Cavia porcellus MYH7 (myosin-7)

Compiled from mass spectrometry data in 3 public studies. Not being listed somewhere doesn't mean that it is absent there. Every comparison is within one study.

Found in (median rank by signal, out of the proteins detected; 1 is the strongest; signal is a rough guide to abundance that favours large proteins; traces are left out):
  choroid; rank 670 of 6700 (1 study)
  cochlea; rank 530 of 1300 (1 study)

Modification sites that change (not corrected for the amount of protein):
  S1542 phosphorylation (XP_003474533.1): left ventricle free wall of guinea pig hearts | aortic constriction plus isoproterenol heart failure vs sham control | 1.5-fold lower (n=4)
  S561 phosphorylation (XP_003474533.1): left ventricle free wall of guinea pig hearts | aortic constriction plus isoproterenol heart failure vs sham control | 1.5-fold lower (n=4)
  S748 phosphorylation (XP_003474533.1): left ventricle free wall of guinea pig hearts | aortic constriction plus isoproterenol heart failure vs sham control | 1.3-fold lower (n=4)
  S879 phosphorylation (XP_003474533.1): left ventricle free wall of guinea pig hearts | aortic constriction plus isoproterenol heart failure vs sham control | 1.6-fold lower (n=4)
  T1739 phosphorylation (XP_003474533.1): left ventricle free wall of guinea pig hearts | aortic constriction plus isoproterenol heart failure vs sham control | 1.4-fold lower (n=4)
  T60 phosphorylation (XP_003474533.1): left ventricle free wall of guinea pig hearts | aortic constriction plus isoproterenol heart failure vs sham control | 1.9-fold lower (n=4)
  Y1308 phosphorylation (XP_003474533.1): left ventricle free wall of guinea pig hearts | aortic constriction plus isoproterenol heart failure vs sham control | 1.5-fold lower (n=4)